**CAMPLR22A2D_LOCUS2138 Uncharacterized protein in Triticum aestivum**

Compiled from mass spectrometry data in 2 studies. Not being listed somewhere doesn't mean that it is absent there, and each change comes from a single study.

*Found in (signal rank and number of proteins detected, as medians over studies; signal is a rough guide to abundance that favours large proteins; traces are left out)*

sourdough (microbial community with Triticum aestivum) | no. 420 of 2500 (1 study)
wheat flour | no. 460 of 1900 (1 study)
yeast bread (Triticum aestivum with Saccharomyces cerevisiae) | no. 710 of 1400 (1 study)
root | no. 1700 of 6100 (1 study)